Title: tdh – L-threonine 3-dehydrogenase, Vibrio cholerae [Q9KL62]

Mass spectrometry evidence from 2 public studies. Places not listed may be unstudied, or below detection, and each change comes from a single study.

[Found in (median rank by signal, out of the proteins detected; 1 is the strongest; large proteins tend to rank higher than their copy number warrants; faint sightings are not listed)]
cultured cells	rank 360 of 2200 (1 study)

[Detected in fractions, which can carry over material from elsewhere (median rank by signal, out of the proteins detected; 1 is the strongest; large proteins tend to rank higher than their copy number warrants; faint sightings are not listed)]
cultured cells, membranes	rank 460 of 1700 (1 study)

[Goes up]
Vibrio cholerae cells | luxO and hapR double knockout vs luxO knockout | 1.4× (n=4)

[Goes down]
Vibrio cholerae cells | rpoN knockout vs wild type | 1.7× (n=4)
Vibrio cholerae cells | luxO knockout vs wild type | 1.5× (n=4)